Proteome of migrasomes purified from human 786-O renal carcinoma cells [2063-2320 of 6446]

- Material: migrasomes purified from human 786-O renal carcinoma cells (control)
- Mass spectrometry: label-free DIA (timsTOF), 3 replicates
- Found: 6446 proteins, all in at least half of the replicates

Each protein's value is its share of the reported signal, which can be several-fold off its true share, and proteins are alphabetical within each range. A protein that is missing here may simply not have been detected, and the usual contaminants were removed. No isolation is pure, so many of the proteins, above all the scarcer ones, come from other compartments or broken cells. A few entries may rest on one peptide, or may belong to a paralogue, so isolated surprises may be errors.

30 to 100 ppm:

| gene | name | known location |
| --- | --- | --- |
| AAR2 | Protein AAR2 homolog |  |
| ACACA | Acetyl-CoA carboxylase 1 | cytoplasm and cytosol |
| ACP6 | Lysophosphatidic acid phosphatase type 6 | mitochondrion |
| ADCY3 | Adenylate cyclase type 3 | cell membrane and cytoplasm |
| ADK | Adenosine kinase | nucleus and cytoplasm |
| ADPRS | ADP-ribosylhydrolase ARH3 | nucleus and cytoplasm |
| AFDN | Afadin | cell junction and adherens junction |
| AFG2A | ATPase family gene 2 protein homolog A | cytoplasm and mitochondrion |
| AGL | Glycogen debranching enzyme | cytoplasm |
| AKAP5 | A-kinase anchor protein 5 | postsynaptic recycling endosome membrane and cell projection |
| AKR1B10 | Aldo-keto reductase family 1 member B10 | lysosome and secreted |
| AKT1 | RAC-alpha serine/threonine-protein kinase | cytoplasm and nucleus |
| AKT2 | RAC-beta serine/threonine-protein kinase | cytoplasm and nucleus |
| ALG12 | Dol-P-Man:Man(7)GlcNAc(2)-PP-Dol alpha-1,6-mannosyltransferase | endoplasmic reticulum |
| AMOTL1 | Angiomotin-like protein 1 | cell junction and tight junction |
| ANKRD17 | Ankyrin repeat domain-containing protein 17 | cytoplasm and nucleus |
| AP1B1 | AP-1 complex subunit beta-1 | Golgi and cytoplasmic vesicle |
| ARHGAP29 | Rho GTPase-activating protein 29 |  |
| ARL6IP5 | PRA1 family protein 3 | endoplasmic reticulum and cell membrane |
| ATG4B | Cysteine protease ATG4B | cytoplasm and cytosol |
| ATL2 | Atlastin-2 | endoplasmic reticulum |
| ATP11A | Phospholipid-transporting ATPase IH | cell membrane and early endosome |
| ATP13A3 | Polyamine-transporting ATPase 13A3 | recycling endosome membrane and early endosome membrane |
| ATP6V0A1 | V-type proton ATPase 116 kDa subunit a 1 | cytoplasmic vesicle and clathrin-coated vesicle membrane |
| ATP6V1C1 | V-type proton ATPase subunit C 1 | cytoplasmic vesicle and secretory vesicle |
| BAIAP2L1 | BAR/IMD domain-containing adapter protein 2-like 1 | cytoplasm and cytoskeleton |
| BCAP29 | B-cell receptor-associated protein 29 | endoplasmic reticulum |
| BCAT1 | Branched-chain-amino-acid aminotransferase, cytosolic | cytoplasm |
| BRCC3 | Lys-63-specific deubiquitinase BRCC36 | nucleus and cytoplasm |
| BTN3A1 | Butyrophilin subfamily 3 member A1 | cell membrane |
| BUD31 | Protein BUD31 homolog | nucleus |
| CA2 | Carbonic anhydrase 2 | cytoplasm and cell membrane |
| CCDC50 | Coiled-coil domain-containing protein 50 | cytoplasm |
| CD274 | Programmed cell death 1 ligand 1 | cell membrane and early endosome membrane |
| CD47 | Leukocyte surface antigen CD47 | cell membrane |
| CEBPZ | CCAAT/enhancer-binding protein zeta | nucleus |
| CHCHD1 | Small ribosomal subunit protein mS37 | mitochondrion and nucleus |
| CHCHD6 | MICOS complex subunit MIC25 | mitochondrion |
| CLEC3B | Tetranectin | secreted |
| CLU | Clusterin | secreted and cytoplasm |
| CNIH4 | Protein cornichon homolog 4 | membrane and endoplasmic reticulum |
| COA3 | Cytochrome c oxidase assembly factor 3 homolog, mitochondrial | mitochondrion |
| COPS4 | COP9 signalosome complex subunit 4 | cytoplasm and nucleus |
| COPS5 | COP9 signalosome complex subunit 5 | cytoplasm and cytosol |
| COX11 | Cytochrome c oxidase assembly protein COX11, mitochondrial | mitochondrion |
| COX20 | Cytochrome c oxidase assembly protein COX20, mitochondrial | mitochondrion |
| COX6B1 | Cytochrome c oxidase subunit 6B1 | mitochondrion |
| CPNE2 | Copine-2 | cytoplasm and nucleus |
| CPSF7 | Cleavage and polyadenylation specificity factor subunit 7 | nucleus and cytoplasm |
| CUL3 | Cullin-3 | nucleus and Golgi |
| DDI2 | Protein DDI1 homolog 2 | cytoplasm and cytosol |
| DENND4C | DENN domain-containing protein 4C | cytoplasmic vesicle membrane and cell membrane |
| DFFA | DNA fragmentation factor subunit alpha | cytoplasm |
| DNAJB2 | DnaJ homolog subfamily B member 2 | cytoplasm and nucleus |
| DNAJC10 | DnaJ homolog subfamily C member 10 | endoplasmic reticulum |
| DNAJC16 | DnaJ homolog subfamily C member 16 | endoplasmic reticulum |
| DNAJC9 | DnaJ homolog subfamily C member 9 | nucleus and cytoplasm |
| DNPEP | Aspartyl aminopeptidase | cytoplasm |
| DSPP | Dentin sialophosphoprotein | secreted and extracellular space |
| DTX3L | E3 ubiquitin-protein ligase DTX3L | cytoplasm and nucleus |
| DVL2 | Segment polarity protein dishevelled homolog DVL-2 | cell membrane and cytoplasm |
| ECT2 | Protein ECT2 | nucleus and cytoplasm |
| EDC4 | Enhancer of mRNA-decapping protein 4 | cytoplasm and p-body |
| EHD4 | EH domain-containing protein 4 | early endosome membrane and recycling endosome membrane |
| EIF2A | Eukaryotic translation initiation factor 2A |  |
| EIF3A | Eukaryotic translation initiation factor 3 subunit A | cytoplasm |
| ELMO2 | Engulfment and cell motility protein 2 | cytoplasm and cytosol |
| EPB41L1 | Band 4.1-like protein 1 | cytoplasm and cytoskeleton |
| ERG28 | Ergosterol biosynthetic protein 28 homolog | endoplasmic reticulum |
| ERGIC1 | Endoplasmic reticulum-Golgi intermediate compartment protein 1 | endoplasmic reticulum and Golgi |
| ERGIC2 | Endoplasmic reticulum-Golgi intermediate compartment protein 2 | endoplasmic reticulum and Golgi |
| ERH | Enhancer of rudimentary homolog | nucleus |
| ERLEC1 | Endoplasmic reticulum lectin 1 | endoplasmic reticulum |
| ESYT2 | Extended synaptotagmin-2 | cell membrane and endoplasmic reticulum |
| EXOC2 | Exocyst complex component 2 | midbody and midbody ring |
| EXOC8 | Exocyst complex component 8 | cytoplasm and perinuclear region |
| FAM210A | Protein FAM210A | membrane and mitochondrion |
| FBL | rRNA 2'-O-methyltransferase fibrillarin | nucleus and nucleolus |
| FERMT3 | Fermitin family homolog 3 | cell projection and podosome |
| FHL1 | Four and a half LIM domains protein 1 | cytoplasm and nucleus |
| FMNL1 | Formin-like protein 1 | cytoplasm and cell membrane |
| FNDC3B | Fibronectin type III domain-containing protein 3B | membrane |
| FTSJ3 | pre-rRNA 2'-O-ribose RNA methyltransferase FTSJ3 | nucleus and nucleolus |
| FUNDC1 | FUN14 domain-containing protein 1 | mitochondrion |
| GALK1 | Galactokinase |  |
| GBP1 | Guanylate-binding protein 1 | cytoplasmic vesicle membrane and Golgi |
| GEMIN4 | Gem-associated protein 4 | cytoplasm and nucleus |
| GGH | Gamma-glutamyl hydrolase | secreted and extracellular space |
| GLCE | D-glucuronyl C5-epimerase | Golgi |
| GLRX5 | Glutaredoxin-related protein 5, mitochondrial | mitochondrion |
| GNG11 | Guanine nucleotide-binding protein G(I)/G(S)/G(O) subunit gamma-11 | cell membrane |
| GORASP2 | Golgi reassembly-stacking protein 2 | Golgi and endoplasmic reticulum |
| GPR89A/GPR89B | Golgi pH regulator A | Golgi |
| GSPT2 | Eukaryotic peptide chain release factor GTP-binding subunit ERF3B | cytoplasm |
| H6PD | GDH/6PGL endoplasmic bifunctional protein | endoplasmic reticulum |
| HAGH | Hydroxyacylglutathione hydrolase, mitochondrial | mitochondrion and cytoplasm |
| HAUS7 | HAUS augmin-like complex subunit 7 | cytoplasm and cytoskeleton |
| HCCS | Holocytochrome c-type synthase | mitochondrion and membrane |
| HIBADH | 3-hydroxyisobutyrate dehydrogenase, mitochondrial | mitochondrion |
| HINT2 | Adenosine 5'-monophosphoramidase HINT2 | mitochondrion |
| HSPA4L | Heat shock 70 kDa protein 4L | cytoplasm and nucleus |
| HSPG2 | Basement membrane-specific heparan sulfate proteoglycan core protein | secreted and extracellular space |
| IFITM3 | Interferon-induced transmembrane protein 3 | cell membrane and late endosome membrane |
| IKBKG | NF-kappa-B essential modulator | cytoplasm and nucleus |
| IL6ST | Interleukin-6 receptor subunit beta | cell membrane and secreted |
| ILF2 | Interleukin enhancer-binding factor 2 | nucleus and nucleolus |
| ISOC1 | Isochorismatase domain-containing protein 1 |  |
| ITGA2 | Integrin alpha-2 | membrane |
| ITPA | Inosine triphosphate pyrophosphatase | cytoplasm |
| KIF11 | Kinesin-like protein KIF11 | cytoplasm and cytoskeleton |
| LARP4B | La-related protein 4B | cytoplasm and cytosol |
| LNPK | Endoplasmic reticulum junction formation protein lunapark | endoplasmic reticulum |
| LRRC1 | Leucine-rich repeat-containing protein 1 | cytoplasm and membrane |
| LRRC8D | Volume-regulated anion channel subunit LRRC8D | cell membrane and endoplasmic reticulum |
| LRRFIP2 | Leucine-rich repeat flightless-interacting protein 2 |  |
| MAGT1 | Dolichyl-diphosphooligosaccharide--protein glycosyltransferase subunit MAGT1 | cell membrane and endoplasmic reticulum |
| MAP2K2 | Dual specificity mitogen-activated protein kinase kinase 2 | cytoplasm and membrane |
| MAPK14 | Mitogen-activated protein kinase 14 | cytoplasm and nucleus |
| MBOAT2 | Membrane-bound glycerophospholipid O-acyltransferase 2 | endoplasmic reticulum |
| MCUB | Calcium uniporter regulatory subunit MCUb, mitochondrial | mitochondrion |
| MDC1 | Mediator of DNA damage checkpoint protein 1 | nucleus and chromosome |
| METAP1D | Methionine aminopeptidase 1D, mitochondrial | mitochondrion |
| METTL13 | eEF1A lysine and N-terminal methyltransferase | cytoplasm and nucleus |
| MGAT5 | Alpha-1,6-mannosylglycoprotein 6-beta-N-acetylglucosaminyltransferase A | Golgi and secreted |
| MICALL1 | MICAL-like protein 1 | recycling endosome membrane and late endosome membrane |
| MINK1 | Misshapen-like kinase 1 | cytoplasm and postsynaptic density |
| MME | Neprilysin | cell membrane |
| MRM3 | rRNA methyltransferase 3, mitochondrial | mitochondrion |
| MRPL17 | Large ribosomal subunit protein bL17m | mitochondrion |
| MRPL18 | Large ribosomal subunit protein uL18m | mitochondrion |
| MRPL19 | Large ribosomal subunit protein bL19m | mitochondrion |
| MRPS14 | Small ribosomal subunit protein uS14m | mitochondrion |
| MRPS16 | Small ribosomal subunit protein bS16m | mitochondrion |
| MRPS18C | Small ribosomal subunit protein bS18m | mitochondrion |
| MSH2 | DNA mismatch repair protein Msh2 | nucleus and chromosome |
| MT-ND2 | NADH-ubiquinone oxidoreductase chain 2 | mitochondrion |
| MTMR2 | Phosphatidylinositol-3,5-bisphosphate 3-phosphatase MTMR2 | cytoplasm and early endosome membrane |
| MYO6 | Unconventional myosin-VI | Golgi and nucleus |
| NDFIP2 | NEDD4 family-interacting protein 2 | endosome membrane and Golgi |
| NDUFAF7 | Protein arginine methyltransferase NDUFAF7, mitochondrial | mitochondrion |
| NDUFB4 | NADH dehydrogenase [ubiquinone] 1 beta subcomplex subunit 4 | mitochondrion |
| NDUFS6 | NADH dehydrogenase [ubiquinone] iron-sulfur protein 6, mitochondrial | mitochondrion |
| NEDD4 | E3 ubiquitin-protein ligase NEDD4 | cytoplasm and nucleus |
| NEU3 | Sialidase-3 | cell membrane and membrane |
| NFIC | Nuclear factor 1 C-type | nucleus |
| NME6 | Nucleoside diphosphate kinase 6 |  |
| NMT2 | Glycylpeptide N-tetradecanoyltransferase 2 | cytoplasm and membrane |
| NOL3 | Nucleolar protein 3 | nucleus and nucleolus |
| NPLOC4 | Nuclear protein localization protein 4 homolog | cytoplasm and cytosol |
| NSUN4 | 5-cytosine rRNA methyltransferase NSUN4 | mitochondrion |
| NT5C3A | Cytosolic 5'-nucleotidase 3A | cytoplasm and endoplasmic reticulum |
| NUDT16L1 | Tudor-interacting repair regulator protein | nucleus |
| NUP155 | Nuclear pore complex protein Nup155 | nucleus and nuclear pore complex |
| NUP205 | Nuclear pore complex protein Nup205 | nucleus and nuclear pore complex |
| NUP210L | Nuclear pore membrane glycoprotein 210-like | nucleus |
| OAS3 | 2'-5'-oligoadenylate synthase 3 | cytoplasm and nucleus |
| OGA | Protein O-GlcNAcase | nucleus and cytoplasm |
| OGFOD3 | 2-oxoglutarate and iron-dependent oxygenase domain-containing protein 3 | membrane |
| OTUB1 | Ubiquitin thioesterase OTUB1 | cytoplasm |
| P4HTM | Transmembrane prolyl 4-hydroxylase | endoplasmic reticulum |
| PARL | Presenilin-associated rhomboid-like protein, mitochondrial | mitochondrion and nucleus |
| PCCA | Propionyl-CoA carboxylase alpha chain, mitochondrial | mitochondrion |
| PDE4DIP | Myomegalin | Golgi and cytoplasm |
| PDF | Peptide deformylase, mitochondrial | mitochondrion |
| PDXDC1 | Pyridoxal-dependent decarboxylase domain-containing protein 1 |  |
| PEDS1 | Plasmanylethanolamine desaturase 1 | endoplasmic reticulum |
| PET100 | Protein PET100 homolog, mitochondrial | membrane and mitochondrion |
| PGM2 | Phosphopentomutase | cytoplasm and cytosol |
| PHYH | Phytanoyl-CoA dioxygenase, peroxisomal | peroxisome |
| PIP4K2B | Phosphatidylinositol 5-phosphate 4-kinase type-2 beta | endoplasmic reticulum and cell membrane |
| POMT1 | Protein O-mannosyl-transferase 1 | endoplasmic reticulum |
| PPFIA1 | Liprin-alpha-1 | cytoplasm and cell cortex |
| PPM1G | Protein phosphatase 1G | cytoplasm and membrane |
| PPOX | Protoporphyrinogen oxidase | mitochondrion |
| PREB | Guanine nucleotide-exchange factor SEC12 | endoplasmic reticulum and nucleus |
| PRKCB | Protein kinase C beta type | cytoplasm and nucleus |
| PSEN1 | Presenilin-1 | endoplasmic reticulum and Golgi |
| PSMA5 | Proteasome subunit alpha type-5 | cytoplasm and nucleus |
| PSMB7 | Proteasome subunit beta type-7 | cytoplasm and nucleus |
| PSME1 | Proteasome activator complex subunit 1 |  |
| PSME2 | Proteasome activator complex subunit 2 |  |
| PTGES2 | Prostaglandin E synthase 2 | Golgi and cytoplasm |
| PTPRG | Receptor-type tyrosine-protein phosphatase gamma | membrane |
| PUS1 | Pseudouridylate synthase 1 homolog | mitochondrion and nucleus |
| QNG1 | Queuosine 5'-phosphate N-glycosylase/hydrolase |  |
| QTRT2 | Queuine tRNA-ribosyltransferase accessory subunit 2 | cytoplasm and mitochondrion |
| RAB22A | Ras-related protein Rab-22A | endosome membrane and cell membrane |
| RAB32 | Ras-related protein Rab-32 | mitochondrion and cytoplasmic vesicle |
| RANBP2 | E3 SUMO-protein ligase RanBP2 | nucleus and nuclear pore complex |
| RBM25 | RNA-binding protein 25 | nucleus and cytoplasm |
| RCC1 | Regulator of chromosome condensation | nucleus and chromosome |
| REEP6 | Receptor expression-enhancing protein 6 | endoplasmic reticulum and cytoplasmic vesicle |
| REXO2 | Oligoribonuclease, mitochondrial | mitochondrion and cytoplasm |
| RGS20 | Regulator of G-protein signaling 20 | membrane and nucleus |
| RIOK2 | Serine/threonine-protein kinase RIO2 | cytoplasm |
| RNF126 | E3 ubiquitin-protein ligase RNF126 | cytoplasm and nucleus |
| ROCK2 | Rho-associated protein kinase 2 | cytoplasm and cell membrane |
| RPL14 | Large ribosomal subunit protein eL14 | cytoplasm |
| RPL28 | Large ribosomal subunit protein eL28 | cytoplasm |
| RPS26 | Small ribosomal subunit protein eS26 | cytoplasm and cytosol |
| RPS6KA3 | Ribosomal protein S6 kinase alpha-3 | nucleus and cytoplasm |
| RPS6KB2 | Ribosomal protein S6 kinase beta-2 | cytoplasm and nucleus |
| RRP12 | RRP12-like protein | nucleus and nucleolus |
| RTCA | RNA 3'-terminal phosphate cyclase | nucleus and nucleoplasm |
| SCRN3 | Secernin-3 |  |
| SEC23B | Protein transport protein Sec23B | cytoplasmic vesicle and copii-coated vesicle membrane |
| SEMA4B | Semaphorin-4B | membrane |
| SEMA7A | Semaphorin-7A | cell membrane |
| SEPTIN10 | Septin-10 | cytoplasm and cytoskeleton |
| SF3B1 | Splicing factor 3B subunit 1 | nucleus |
| SHCBP1 | SHC SH2 domain-binding protein 1 | midbody and cytoplasm |
| SLC16A2 | Monocarboxylate transporter 8 | cell membrane and apical cell membrane |
| SLC25A21 | Mitochondrial 2-oxodicarboxylate carrier | mitochondrion |
| SLC26A6 | Solute carrier family 26 member 6 | cell membrane and apical cell membrane |
| SLC33A1 | Acetyl-coenzyme A transporter 1 | endoplasmic reticulum |
| SLC5A3 | Sodium/myo-inositol cotransporter | apical cell membrane and basolateral cell membrane |
| SNX19 | Sorting nexin-19 | early endosome membrane and cytoplasmic vesicle membrane |
| STAM | Signal transducing adapter molecule 1 | cytoplasm and early endosome membrane |
| STX4 | Syntaxin-4 | cell membrane and cell projection |
| STX6 | Syntaxin-6 | Golgi and recycling endosome membrane |
| SYCP2 | Synaptonemal complex protein 2 | nucleus and chromosome |
| SYNE1 | Nesprin-1 | nucleus and cytoplasm |
| TAMM41 | Phosphatidate cytidylyltransferase, mitochondrial | mitochondrion |
| TARS3 | Threonine--tRNA ligase 2, cytoplasmic | cytoplasm and nucleus |
| TBCD | Tubulin-specific chaperone D | cell junction and tight junction |
| TBK1 | Serine/threonine-protein kinase TBK1 | cytoplasm |
| TBL1XR1 | F-box-like/WD repeat-containing protein TBL1XR1 | nucleus |
| TBL2 | Transducin beta-like protein 2 |  |
| TELO2 | Telomere length regulation protein TEL2 homolog | cytoplasm and membrane |
| TEX10 | Testis-expressed protein 10 | nucleus and nucleoplasm |
| TGFBR1 | TGF-beta receptor type-1 | cell membrane and cell junction |
| TIMM10B | Mitochondrial import inner membrane translocase subunit Tim10 B | mitochondrion |
| TMBIM6 | Bax inhibitor 1 | endoplasmic reticulum |
| TMEM161A | Transmembrane protein 161A | membrane |
| TMEM209 | Transmembrane protein 209 | membrane and nucleus |
| TMEM63A | Mechanosensitive cation channel TMEM63A | lysosome and early endosome membrane |
| TNIK | TRAF2 and NCK-interacting protein kinase | nucleus and cytoplasm |
| TNIP1 | TNFAIP3-interacting protein 1 | cytoplasm and nucleus |
| TOMM40L | Mitochondrial import receptor subunit TOM40B | mitochondrion |
| TOMM70 | Mitochondrial import receptor subunit TOM70 | mitochondrion |
| TSC22D1 | TSC22 domain family protein 1 | cytoplasm and nucleus |
| TXLNA | Alpha-taxilin |  |
| TXNIP | Thioredoxin-interacting protein | cytoplasm and nucleus |
| TYMS | Thymidylate synthase | nucleus and cytoplasm |
| UBASH3B | Ubiquitin-associated and SH3 domain-containing protein B | cytoplasm and nucleus |
| UBE3A | Ubiquitin-protein ligase E3A | cytoplasm and nucleus |
| UCHL5 | Ubiquitin carboxyl-terminal hydrolase isozyme L5 | cytoplasm and nucleus |
| UFSP2 | Ufm1-specific protease 2 | endoplasmic reticulum and cytoplasm |
| UQCC4 | Ubiquinol-cytochrome c reductase complex assembly factor 4 | mitochondrion |
| USP14 | Ubiquitin carboxyl-terminal hydrolase 14 | cytoplasm and cell membrane |
| USP22 | Ubiquitin carboxyl-terminal hydrolase 22 | nucleus and cytoplasm |
| VCAN | Versican core protein | secreted and extracellular space |
| VPS33A | Vacuolar protein sorting-associated protein 33A | cytoplasmic vesicle and late endosome membrane |
| WDR6 | tRNA (34-2'-O)-methyltransferase regulator WDR6 | cytoplasm |
| YIPF5 | Protein YIPF5 | endoplasmic reticulum and Golgi |
| YTHDC2 | 3'-5' RNA helicase YTHDC2 | cytoplasm and perinuclear region |
| ZFAND1 | AN1-type zinc finger protein 1 | cytoplasm and stress granule |
| ZNF350 | Zinc finger protein 350 | nucleus |